== Bos taurus Sorbin and SH3 domain containing 3 (SORBS3) ==

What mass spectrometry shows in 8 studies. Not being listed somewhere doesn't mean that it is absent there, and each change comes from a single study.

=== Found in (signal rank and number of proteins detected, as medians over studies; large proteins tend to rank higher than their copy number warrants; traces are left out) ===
• rumen epithelium  no. 1500 of 3000 (1 study)
• kidney  no. 2300 of 5200 (1 study)
• anterior pituitary  no. 2200 of 3800 (1 study)
• granulosa cells  no. 2400 of 4100 (1 study)
• arcuate nucleus  no. 2500 of 4300 (1 study)
• testis  no. 2600 of 4400 (1 study)
• myoblasts  no. 3200 of 4800 (1 study)

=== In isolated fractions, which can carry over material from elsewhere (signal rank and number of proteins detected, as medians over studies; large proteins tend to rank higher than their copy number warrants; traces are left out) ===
• endometrium, decellularized extracellular matrix  no. 540 of 1900 (1 study)

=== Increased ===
• primary bovine myoblast lines derived from skeletal muscle and expanded in culture; conventional differentiation medium vs undifferentiated myoblasts in myoblast medium: 1.9x (n=2)